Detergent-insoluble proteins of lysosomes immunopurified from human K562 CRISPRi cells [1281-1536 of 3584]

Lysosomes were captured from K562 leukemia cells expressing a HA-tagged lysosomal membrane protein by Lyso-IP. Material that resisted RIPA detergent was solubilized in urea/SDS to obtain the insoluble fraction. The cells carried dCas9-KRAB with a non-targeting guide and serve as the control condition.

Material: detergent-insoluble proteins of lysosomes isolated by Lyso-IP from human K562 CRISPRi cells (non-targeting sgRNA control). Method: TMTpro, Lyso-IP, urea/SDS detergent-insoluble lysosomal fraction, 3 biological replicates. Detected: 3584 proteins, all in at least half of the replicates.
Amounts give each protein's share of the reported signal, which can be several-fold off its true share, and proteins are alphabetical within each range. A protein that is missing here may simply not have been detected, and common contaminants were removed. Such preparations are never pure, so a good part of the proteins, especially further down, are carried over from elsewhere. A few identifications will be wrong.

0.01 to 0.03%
Gene	Protein name	Known location
AARS2	Alanine--tRNA ligase, mitochondrial	mitochondrion
ACAD9	Complex I assembly factor ACAD9, mitochondrial	mitochondrion
ACOT7	Cytosolic acyl coenzyme A thioester hydrolase	cytoplasm and cytosol
ACP1	Low molecular weight phosphotyrosine protein phosphatase	cytoplasm
ADK	Adenosine kinase	nucleus and cytoplasm
AIFM2	Ferroptosis suppressor protein 1	lipid droplet and cell membrane
AK2	Adenylate kinase 2, mitochondrial	mitochondrion
AK4	Adenylate kinase 4, mitochondrial	mitochondrion
ANKRD27	Ankyrin repeat domain-containing protein 27	early endosome and late endosome
AP1M1	AP-1 complex subunit mu-1	Golgi and cytoplasmic vesicle
AP1M2	AP-1 complex subunit mu-2	Golgi and cytoplasmic vesicle
AP2A2	AP-2 complex subunit alpha-2	cell membrane and membrane
AP3D1	AP-3 complex subunit delta-1	cytoplasm and Golgi
APEH	Acylamino-acid-releasing enzyme	cytoplasm
APOE	Apolipoprotein E	secreted and extracellular space
APRT	Adenine phosphoribosyltransferase	cytoplasm
ARHGAP1	Rho GTPase-activating protein 1	cytoplasm
ARL15	ADP-ribosylation factor-like protein 15	
ARRDC3	Arrestin domain-containing protein 3	cytoplasm and cell membrane
ARSB	Arylsulfatase B	lysosome and cell surface
ATG4B	Cysteine protease ATG4B	cytoplasm and cytosol
ATP13A2	Polyamine-transporting ATPase 13A2	lysosome and late endosome membrane
ATP6V1B1	V-type proton ATPase subunit B, kidney isoform	apical cell membrane and basolateral cell membrane
BAG5	BAG family molecular chaperone regulator 5	
BORCS6	BLOC-1-related complex subunit 6	lysosome
BSDC1	BSD domain-containing protein 1	
BUD31	Protein BUD31 homolog	nucleus
BZW2	eIF5-mimic protein 1	cytoplasm
CA8	Carbonic anhydrase-related protein	
CCDC124	Coiled-coil domain-containing protein 124	cytoplasm and cytoskeleton
CCDC47	PAT complex subunit CCDC47	endoplasmic reticulum and rough endoplasmic reticulum membrane
CD82	CD82 antigen	cell membrane and cytoplasmic vesicle
CDC42	Cell division control protein 42 homolog	cell membrane and cytoplasm
CDCP1	CUB domain-containing protein 1	cell membrane and secreted
CFAP298	Cilia- and flagella-associated protein 298	cytoplasm and cytoskeleton
CHD4	Chromodomain-helicase-DNA-binding protein 4	nucleus and cytoplasm
CHP1	Calcineurin B homologous protein 1	nucleus and cytoplasm
CLCC1	Chloride channel CLIC-like protein 1	endoplasmic reticulum
CLPTM1L	Lipid scramblase CLPTM1L	endoplasmic reticulum
CLTB	Clathrin light chain B	cytoplasmic vesicle membrane and membrane
CMPK1	UMP-CMP kinase	nucleus and cytoplasm
CNDP2	Cytosolic non-specific dipeptidase	cytoplasm
CNOT1	CCR4-NOT transcription complex subunit 1	cytoplasm and p-body
COX4I1	Cytochrome c oxidase subunit 4 isoform 1, mitochondrial	mitochondrion
CPNE3	Copine-3	nucleus and cytoplasm
CSNK1A1	Casein kinase I isoform alpha	cytoplasm and cytoskeleton
CSNK1G1	Casein kinase I isoform gamma-1	cytoplasm
CTBS	Di-N-acetylchitobiase	lysosome
CYRIB	CYFIP-related Rac1 interactor B	membrane and mitochondrion
DAGLB	Diacylglycerol lipase-beta	cell membrane
DARS2	Aspartate--tRNA ligase, mitochondrial	mitochondrion
DEPDC1B	DEP domain-containing protein 1B	
DIAPH3	Protein diaphanous homolog 3	cytoplasm and nucleus
DLD	Dihydrolipoyl dehydrogenase, mitochondrial	mitochondrion and nucleus
DLST	Dihydrolipoyllysine-residue succinyltransferase component of 2-oxoglutarate dehydrogenase complex, mitochondrial	mitochondrion and nucleus
DMD	Dystrophin	cell membrane and sarcolemma
DNAJC3	DnaJ homolog subfamily C member 3	endoplasmic reticulum
DOCK11	Dedicator of cytokinesis protein 11	
DRG1	Developmentally-regulated GTP-binding protein 1	nucleus and cytoplasm
DYNC1I2	Cytoplasmic dynein 1 intermediate chain 2	cytoplasm and cytoskeleton
EEF1E1	Eukaryotic translation elongation factor 1 epsilon-1	cytoplasm and cytosol
EIF3K	Eukaryotic translation initiation factor 3 subunit K	nucleus and cytoplasm
ELOC	Elongin-C	nucleus
EPB41L1	Band 4.1-like protein 1	cytoplasm and cytoskeleton
EPB41L3	Band 4.1-like protein 3	cytoplasm and cytoskeleton
ERAP1	Endoplasmic reticulum aminopeptidase 1	endoplasmic reticulum
FBL	rRNA 2'-O-methyltransferase fibrillarin	nucleus and nucleolus
FDFT1	Squalene synthase	endoplasmic reticulum
FGFR1	Fibroblast growth factor receptor 1	cell membrane and nucleus
FRRS1	Ferric-chelate reductase 1	membrane
FXR2	RNA-binding protein FXR2	cytoplasm and cytoplasmic ribonucleoprotein granule
GEMIN5	Gem-associated protein 5	nucleus and nucleoplasm
GLUD1	Glutamate dehydrogenase 1, mitochondrial	mitochondrion and endoplasmic reticulum
GNB2	Guanine nucleotide-binding protein G(I)/G(S)/G(T) subunit beta-2	cytoplasm and perinuclear region
GOLGA5	Golgin subfamily A member 5	Golgi
GRK6	G protein-coupled receptor kinase 6	membrane
GRN	Progranulin	secreted and lysosome
GRPEL1	GrpE protein homolog 1, mitochondrial	mitochondrion
GRWD1	Glutamate-rich WD repeat-containing protein 1	nucleus and nucleolus
GSPT1	Eukaryotic peptide chain release factor GTP-binding subunit ERF3A	
GTPBP2	GTP-binding protein 2	
GULP1	PTB domain-containing engulfment adapter protein 1	cytoplasm
H1-10	Histone H1.10	nucleus and chromosome
H3-4	Histone H3.1t	nucleus and chromosome
HADH	Hydroxyacyl-coenzyme A dehydrogenase, mitochondrial	mitochondrion
HK1	Hexokinase-1	mitochondrion and cytoplasm
HNRNPA0	Heterogeneous nuclear ribonucleoprotein A0	nucleus
HSDL2	Hydroxysteroid dehydrogenase-like protein 2	peroxisome and mitochondrion
HSPA14	Heat shock 70 kDa protein 14	cytoplasm and cytosol
HSPA4L	Heat shock 70 kDa protein 4L	cytoplasm and nucleus
HUWE1	E3 ubiquitin-protein ligase HUWE1	cytoplasm and nucleus
IFITM3	Interferon-induced transmembrane protein 3	cell membrane and late endosome membrane
IFNAR1	Interferon alpha/beta receptor 1	cell membrane and late endosome
IMP4	U3 small nucleolar ribonucleoprotein protein IMP4	nucleus and nucleolus
INPPL1	Phosphatidylinositol 3,4,5-trisphosphate 5-phosphatase 2	cytoplasm and cytosol
ITM2B	Integral membrane protein 2B	Golgi and cell membrane
KIAA0040	Uncharacterized protein KIAA0040	membrane
KIFBP	KIF-binding protein	cytoplasm and cytoskeleton
KNTC1	Kinetochore-associated protein 1	cytoplasm and nucleus
KPNA1	Importin subunit alpha-5	cytoplasm and nucleus
KPNA4	Importin subunit alpha-3	cytoplasm and nucleus
KTN1	Kinectin	endoplasmic reticulum
LAMTOR5	Ragulator complex protein LAMTOR5	lysosome and cytoplasm
LEPR	Leptin receptor	cell membrane and basolateral cell membrane
LMBRD1	Lysosomal cobalamin transport escort protein LMBD1	endoplasmic reticulum and lysosome
LRPAP1	Alpha-2-macroglobulin receptor-associated protein	rough endoplasmic reticulum lumen and endoplasmic reticulum
LRRC47	Leucine-rich repeat-containing protein 47	
LRRC57	Leucine-rich repeat-containing protein 57	membrane
LSM12	Protein LSM12	cytoplasm
LTA4H	Leukotriene A-4 hydrolase	cytoplasm
LTBR	Tumor necrosis factor receptor superfamily member 3	membrane
MAD2L1	Mitotic spindle assembly checkpoint protein MAD2A	nucleus and chromosome
MAIP1	m-AAA protease-interacting protein 1, mitochondrial	mitochondrion
MAN1A2	Mannosyl-oligosaccharide 1,2-alpha-mannosidase IB	Golgi
MAPK14	Mitogen-activated protein kinase 14	cytoplasm and nucleus
MDK	Midkine	secreted
MFGE8	Lactadherin	membrane and secreted
MFN2	Mitofusin-2	mitochondrion
MIOS	GATOR2 complex protein MIOS	lysosome
MKI67	Proliferation marker protein Ki-67	chromosome and nucleus
MMUT	Methylmalonyl-CoA mutase, mitochondrial	mitochondrion and cytoplasm
MORF4L2	Mortality factor 4-like protein 2	nucleus
MRPL1	Large ribosomal subunit protein uL1m	mitochondrion
MRPL21	Large ribosomal subunit protein bL21m	mitochondrion
MRPL28	Large ribosomal subunit protein bL28m	mitochondrion
MRPL38	Large ribosomal subunit protein mL38	mitochondrion
MRPL44	Large ribosomal subunit protein mL44	mitochondrion
MRPL48	Large ribosomal subunit protein mL48	mitochondrion
MRPL50	Large ribosomal subunit protein mL50	mitochondrion
MRPS23	Small ribosomal subunit protein mS23	mitochondrion
MRPS27	Small ribosomal subunit protein mS27	cytoplasm and mitochondrion
MRPS31	Small ribosomal subunit protein mS31	mitochondrion
MRPS34	Small ribosomal subunit protein mS34	mitochondrion
MTPN	Myotrophin	cytoplasm and nucleus
MVB12A	Multivesicular body subunit 12A	cytoplasm and nucleus
MXRA8	Matrix remodeling-associated protein 8	cell membrane and cell junction
MYBBP1A	Myb-binding protein 1A	cytoplasm and nucleus
MYDGF	Myeloid-derived growth factor	secreted and endoplasmic reticulum
NADK2	NAD kinase 2, mitochondrial	mitochondrion
NANS	N-acetylneuraminate-9-phosphate synthase	
NCSTN	Nicastrin	membrane and cytoplasmic vesicle membrane
NDRG3	Protein NDRG3	
NDUFAF4	NADH dehydrogenase [ubiquinone] 1 alpha subcomplex assembly factor 4	mitochondrion and membrane
NEU3	Sialidase-3	cell membrane and membrane
NFXL1	NF-X1-type zinc finger protein NFXL1	membrane
NHERF1	Na(+)/H(+) exchange regulatory cofactor NHE-RF1	cytoplasm and apical cell membrane
NMD3	60S ribosomal export protein NMD3	cytoplasm and nucleus
NMT1	Glycylpeptide N-tetradecanoyltransferase 1	cytoplasm and cytosol
NOMO2	BOS complex subunit NOMO2	endoplasmic reticulum
NOTCH1	Neurogenic locus notch homolog protein 1	cell membrane and late endosome membrane
NUCB1	Nucleobindin-1	Golgi and cytoplasm
NUP107	Nuclear pore complex protein Nup107	nucleus and nuclear pore complex
NUP188	Nucleoporin NUP188	nucleus and nuclear pore complex
NUP54	Nucleoporin p54	nucleus and nuclear pore complex
NUP88	Nuclear pore complex protein Nup88	nucleus and nuclear pore complex
OPLAH	5-oxoprolinase	cytoplasm and cytosol
OSBPL8	Oxysterol-binding protein-related protein 8	endoplasmic reticulum and nucleus
PABPN1	Polyadenylate-binding protein 2	nucleus and cytoplasm
PCK2	Phosphoenolpyruvate carboxykinase [GTP], mitochondrial	mitochondrion
PDCD10	Programmed cell death protein 10	cytoplasm and Golgi
PDLIM7	PDZ and LIM domain protein 7	cytoplasm and cytoskeleton
PFDN6	Prefoldin subunit 6	
PI4K2B	Phosphatidylinositol 4-kinase type 2-beta	cytoplasm and cytosol
PMPCA	Mitochondrial-processing peptidase subunit alpha	mitochondrion
PNP	Purine nucleoside phosphorylase	cytoplasm
POLR1C	DNA-directed RNA polymerases I and III subunit RPAC1	nucleus and nucleolus
PPP2R2D	Serine/threonine-protein phosphatase 2A 55 kDa regulatory subunit B delta isoform	cytoplasm
PRC1	Protein regulator of cytokinesis 1	nucleus and cytoplasm
PREP	Prolyl endopeptidase	cytoplasm
PRKAR2B	cAMP-dependent protein kinase type II-beta regulatory subunit	cytoplasm and cell membrane
PSMC1	26S proteasome regulatory subunit 4	cytoplasm and nucleus
PSMD8	26S proteasome non-ATPase regulatory subunit 8	
PTGFRN	Prostaglandin F2 receptor negative regulator	endoplasmic reticulum and Golgi
PTPN11	Tyrosine-protein phosphatase non-receptor type 11	cytoplasm and nucleus
PTRHD1	Putative peptidyl-tRNA hydrolase PTRHD1	
PUS1	Pseudouridylate synthase 1 homolog	mitochondrion and nucleus
PWP1	Periodic tryptophan protein 1 homolog	nucleus and nucleolus
RAB31	Ras-related protein Rab-31	Golgi and early endosome
RAB32	Ras-related protein Rab-32	mitochondrion and cytoplasmic vesicle
RAB6B	Ras-related protein Rab-6B	Golgi and endoplasmic reticulum
RAP2C	Ras-related protein Rap-2c	cytoplasm and recycling endosome membrane
RBM14	RNA-binding protein 14	nucleus and nucleolus
RBM28	RNA-binding protein 28	nucleus and nucleolus
RCL1	RNA 3'-terminal phosphate cyclase-like protein	nucleus and nucleolus
RELA	Transcription factor p65	nucleus and cytoplasm
RILP	Rab-interacting lysosomal protein	late endosome membrane and lysosome
RNF130	E3 ubiquitin-protein ligase RNF130	membrane and cytoplasm
RPA1	Replication protein A 70 kDa DNA-binding subunit	nucleus and pml body
RPAP3	RNA polymerase II-associated protein 3	
RPL8	Large ribosomal subunit protein uL2	cytoplasm
RPLP1	Large ribosomal subunit protein P1	
RPS12	Small ribosomal subunit protein eS12	cytoplasm and nucleus
RPS15A	Small ribosomal subunit protein uS8	cytoplasm and nucleus
RPS25	Small ribosomal subunit protein eS25	cytoplasm
RPS27	Small ribosomal subunit protein eS27	cytoplasm and nucleus
RRAGA	Ras-related GTP-binding protein A	cytoplasm and nucleus
RRAGD	Ras-related GTP-binding protein D	cytoplasm and nucleus
RUFY1	RUN and FYVE domain-containing protein 1	early endosome membrane
SCARB1	Scavenger receptor class B member 1	cell membrane and membrane
SCFD2	Sec1 family domain-containing protein 2	
SDHA	Succinate dehydrogenase [ubiquinone] flavoprotein subunit, mitochondrial	mitochondrion
SEC24B	Protein transport protein Sec24B	cytoplasmic vesicle and copii-coated vesicle membrane
SEC61A1	Protein transport protein Sec61 subunit alpha isoform 1	endoplasmic reticulum
SEPTIN11	Septin-11	cytoplasm and cytoskeleton
SEPTIN7	Septin-7	cytoplasm and chromosome
SEPTIN8	Septin-8	cytoplasm and cytoskeleton
SEPTIN9	Septin-9	cytoplasm and cytoskeleton
SERINC3	Serine incorporator 3	cell membrane and Golgi
SETSIP	Protein SETSIP	cytoplasm and nucleus
SFT2D3	Vesicle transport protein SFT2C	membrane
SFXN1	Sideroflexin-1	mitochondrion
SKP1	S-phase kinase-associated protein 1	
SLC12A6	Solute carrier family 12 member 6	cell membrane and basolateral cell membrane
SLC19A1	Reduced folate transporter	cell membrane and apical cell membrane
SLC2A14	Solute carrier family 2, facilitated glucose transporter member 14	cell membrane
SLC38A1	Sodium-coupled neutral amino acid symporter 1	cell membrane
SLC39A10	Zinc transporter ZIP10	cell membrane and apical cell membrane
SLC4A2	Anion exchange protein 2	apical cell membrane and basolateral cell membrane
SLTM	SAFB-like transcription modulator	nucleus
SNRNP70	U1 small nuclear ribonucleoprotein 70 kDa	nucleus and nucleoplasm
SNX5	Sorting nexin-5	endosome and early endosome
SON	Protein SON	nucleus
SPAST	Spastin	membrane and endoplasmic reticulum
SPN	Leukosialin	membrane and cell projection
STIM1	Stromal interaction molecule 1	cell membrane and endoplasmic reticulum
STX16	Syntaxin-16	Golgi and cytoplasm
TAOK1	Serine/threonine-protein kinase TAO1	cytoplasm
TBC1D23	TBC1 domain family member 23	Golgi and cytoplasmic vesicle
TBC1D9B	TBC1 domain family member 9B	membrane
TBCA	Tubulin-specific chaperone A	cytoplasm and cytoskeleton
TMA16	Translation machinery-associated protein 16	nucleus
TMED10	Transmembrane emp24 domain-containing protein 10	endoplasmic reticulum and Golgi
TMEM165	Putative divalent cation/proton antiporter TMEM165	Golgi
TMEM184C	Transmembrane protein 184C	membrane
TMEM59	Transmembrane protein 59	late endosome membrane and lysosome
TMEM87A	Transmembrane protein 87A	cell membrane and Golgi
TMX1	Thioredoxin-related transmembrane protein 1	endoplasmic reticulum and mitochondrion
TOMM70	Mitochondrial import receptor subunit TOM70	mitochondrion
TPM4	Tropomyosin alpha-4 chain	cytoplasm and cytoskeleton
TRAF4	TNF receptor-associated factor 4	cytoplasm and nucleus
TRIM32	E3 ubiquitin-protein ligase TRIM32	cytoplasm and mitochondrion
TRPM7	Transient receptor potential cation channel subfamily M member 7	cell membrane and cytoplasmic vesicle membrane
TSN	Translin	cytoplasm and nucleus
TUBG1	Tubulin gamma-1 chain	cytoplasm and cytoskeleton
TXLNA	Alpha-taxilin	
TYK2	Non-receptor tyrosine-protein kinase TYK2	
UAP1	UDP-N-acetylhexosamine pyrophosphorylase	cytoplasm and cytosol
UBXN1	UBX domain-containing protein 1	cytoplasm
UNC45A	Protein unc-45 homolog A	cytoplasm and perinuclear region
VASP	Vasodilator-stimulated phosphoprotein	cytoplasm and cytoskeleton
VPS29	Vacuolar protein sorting-associated protein 29	cytoplasm and membrane
WDR5	WD repeat-containing protein 5	nucleus
WDR74	WD repeat-containing protein 74	nucleus and nucleolus
XPO5	Exportin-5	nucleus and cytoplasm
ZFYVE16	Zinc finger FYVE domain-containing protein 16	cytoplasm and early endosome membrane
ZNF622	Cytoplasmic 60S subunit biogenesis factor ZNF622	cytoplasm and nucleus